# Caenorhabditis elegans mrpl-4 Mitochondrial Ribosomal Protein, Large

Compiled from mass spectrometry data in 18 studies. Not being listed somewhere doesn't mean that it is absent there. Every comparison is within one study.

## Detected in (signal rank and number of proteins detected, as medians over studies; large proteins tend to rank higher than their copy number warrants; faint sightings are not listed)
- whole organism: rank 1700 of 4500 (5 studies, 1400 to 2300)
- whole animal: rank 1800 of 5000 (3 studies, 1800 to 2600)
- whole body: rank 2100 of 5100 (4 studies, 1100 to 2900)
- gonad: rank 1500 of 2500 (1 study)
- young adult: rank 2400 of 5200 (2 studies, 1800 to 3100)
- larva: rank 2300 of 3300 (1 study)

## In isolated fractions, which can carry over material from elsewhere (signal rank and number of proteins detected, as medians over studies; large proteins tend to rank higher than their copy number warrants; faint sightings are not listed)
- whole animal, insoluble fraction: rank 1100 of 3900 (1 study)

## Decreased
- whole L1 larvae of Caenorhabditis elegans (wild type N2); UV-B (60 mJ/cm2, 6 h) vs mock treatment: 1.6× (n=5)
- insoluble protein aggregates from Caenorhabditis elegans; day 6 vs day 0, wild type: 1.7× (n=3)

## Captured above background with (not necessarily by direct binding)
- oligo(dT) pull-downs from young adult wild-type Caenorhabditis elegans worms; UV-crosslinked vs non-crosslinked oligo(dT) capture, wild type: quantified only in WT crosslinked (n=2)
- oligo(dT) pull-downs from young adult vhl-1(ok161) mutant Caenorhabditis elegans worms; UV-crosslinked vs non-crosslinked oligo(dT) capture, vhl-1(ok161) mutant: 120× (n=2)

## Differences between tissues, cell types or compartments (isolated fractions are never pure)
- Caenorhabditis elegans; gonad vs intestine, single-worm tissue: 4.3× higher (n=6)